== Mouse liver phosphoproteome: AgRP neuron activation versus control genotype ==

AgRP neurons in the hypothalamus drive feeding and act on peripheral metabolism, partly through the neuropeptide NPY. Livers of mice carrying a transgene used to activate AgRP neurons were compared with livers of control-genotype mice, both with Npy intact and both after 4 h of stimulation. Phosphopeptides were enriched with titanium dioxide and measured by label-free DIA mass spectrometry. In this study AgRP neuron activation induced hepatic autophagy and fatty-acid oxidation.

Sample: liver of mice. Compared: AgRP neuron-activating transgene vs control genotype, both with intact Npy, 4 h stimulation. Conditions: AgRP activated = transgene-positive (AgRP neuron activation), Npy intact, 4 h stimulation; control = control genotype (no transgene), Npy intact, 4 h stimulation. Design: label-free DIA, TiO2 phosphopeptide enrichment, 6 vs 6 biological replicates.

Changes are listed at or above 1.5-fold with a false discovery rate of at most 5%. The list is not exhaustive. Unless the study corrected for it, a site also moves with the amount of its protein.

Of 4207 phosphorylation sites tested, 15 were higher and 7 lower in “AgRP activated” than in “control”.

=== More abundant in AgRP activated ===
gene	residue	protein id	description	factor	same direction in
Hmgn1	S7	P18608	Non-histone chromosomal protein HMG-14	4-fold	6/6
Matr3	S188	Q8K310	Matrin-3	3.7-fold	6/6
Slc26a1	T13	P58735	Sulfate anion transporter 1	3.2-fold	6/6
Caap1	T69	Q8VDY9	Caspase activity and apoptosis inhibitor 1	2.7-fold	3/3
Ark2n	S66	Q8BH50	Protein ARK2N	2.6-fold	6/6
Zfr	S1054	O88532	Zinc finger RNA-binding protein	2.4-fold	6/6
Slc20a1	S269	Q61609	Sodium-dependent phosphate transporter 1	2.3-fold	5/5
Htt	S1853	P42859	Huntingtin	2-fold	6/6
Trappc9	S953	Q3U0M1	Trafficking protein particle complex subunit 9	1.9-fold	6/6
Zfyve1	S129	Q810J8	Zinc finger FYVE domain-containing protein 1	1.9-fold	6/6
Myo9b	S1264	Q9QY06	Unconventional myosin-IXb	1.8-fold	6/6
Ctnnd1	S920	P30999	Catenin delta-1	1.8-fold	6/6
Cobll1	S897	Q3UMF0	Cordon-bleu protein-like 1	1.8-fold	6/6
Ppp1r10	S313	Q80W00	Serine/threonine-protein phosphatase 1 regulatory subunit 10	1.8-fold	6/6
Klf15	S237	Q9EPW2	Krueppel-like factor 15	1.7-fold	6/6

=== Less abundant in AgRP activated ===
gene	site	accession	protein name	factor	same direction in
Nfib	S264	P97863	Nuclear factor 1 B-type	2.6-fold	6/6
Prkag2	S65	Q91WG5	5'-AMP-activated protein kinase subunit gamma-2	2.3-fold	5/5
Mapk14	Y182	P47811	Mitogen-activated protein kinase 14	2.3-fold	6/6
Psmd11	S14	Q8BG32	26S proteasome non-ATPase regulatory subunit 11	2.1-fold	5/5
Irf2bpl	S638	Q8K3X4	Probable E3 ubiquitin-protein ligase IRF2BPL	1.9-fold	6/6
Sqstm1	T269	Q64337	Sequestosome-1	1.8-fold	6/6
Sec16a	S2043	E9QAT4	Protein transport protein Sec16A	1.5-fold	6/6

Few sites pass the test for a change. Lower sites include Sqstm1 T269 on the autophagy receptor p62, Mapk14 Y182 in the activation loop of p38 MAPK, and Prkag2 S65 on an AMPK regulatory subunit. Klf15 S237, on a glucocorticoid-responsive liver transcription factor, is higher. These are site-level measurements not corrected for changes in the amount of each protein.